# rplJ, Large ribosomal subunit protein uL10 in Akkermansia muciniphila

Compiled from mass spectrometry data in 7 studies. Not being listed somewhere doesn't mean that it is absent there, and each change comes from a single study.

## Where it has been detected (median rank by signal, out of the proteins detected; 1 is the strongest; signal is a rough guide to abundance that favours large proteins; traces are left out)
cultured cells [rank 170 of 1300 (5 studies, 8 to 330)]
feces (Mus musculus with Bacteroides caecimuris with Akkermansia muciniphila) [rank 950 of 3900 (1 study)]

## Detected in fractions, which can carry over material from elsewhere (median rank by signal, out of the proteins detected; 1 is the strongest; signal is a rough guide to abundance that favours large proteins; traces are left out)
cultured cells, extracellular vesicles [rank 23 of 1200 (1 study)]
cultured cells, EV-free supernatant [rank 75 of 1000 (1 study)]

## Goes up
added Akkermansia muciniphila vs Bacteroides caecimuris alone, in control mice, in feces of gnotobiotic mice colonized with Bacteroides caecimuris: quantified only in wild type, +Akkermansia (n=6)
added Akkermansia muciniphila vs Bacteroides caecimuris alone, in Hsp60-deleted mice, in feces of gnotobiotic mice colonized with Bacteroides caecimuris: quantified only in Hsp60 deletion, +Akkermansia (n=6)